## Candida albicans Aconitate hydratase, mitochondrial (ACO2)

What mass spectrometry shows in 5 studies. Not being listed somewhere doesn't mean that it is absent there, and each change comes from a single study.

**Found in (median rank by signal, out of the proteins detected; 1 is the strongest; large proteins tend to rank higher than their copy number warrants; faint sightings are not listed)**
* cultured cells; no. 570 of 3600 (3 studies, 360 to 630)
* bone marrow-derived macrophages (Mus musculus with Candida albicans); no. 2700 of 9300 (1 study)

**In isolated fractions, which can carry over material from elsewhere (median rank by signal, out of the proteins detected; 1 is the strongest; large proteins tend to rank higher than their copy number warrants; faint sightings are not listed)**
* cultured cells, mitochondria; no. 220 of 2000 (1 study)

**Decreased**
* YNB-NAG vs YNB minimal medium, in Candida albicans SC5314 cells: 1.8× (n=4)
* Lee medium vs YNB minimal medium, in Candida albicans SC5314 cells: 3.3× (n=4)
* Spider medium vs YNB minimal medium, in Candida albicans SC5314 cells: 3.9× (n=4)